# Bos taurus GYS1 – Glycogen [starch] synthase, muscle

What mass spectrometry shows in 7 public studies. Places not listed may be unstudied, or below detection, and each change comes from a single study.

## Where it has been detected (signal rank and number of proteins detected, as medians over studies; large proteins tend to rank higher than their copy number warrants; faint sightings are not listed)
longissimus thoracis muscle: #150 of 600 (1 study)
skeletal muscle: #200 of 580 (2 studies, 140 to 250)
milk somatic cells: #960 of 1500 (1 study)
kidney: #2000 of 5200 (1 study)
arcuate nucleus: #2600 of 4300 (1 study)
granulosa cells: #2700 of 4100 (1 study)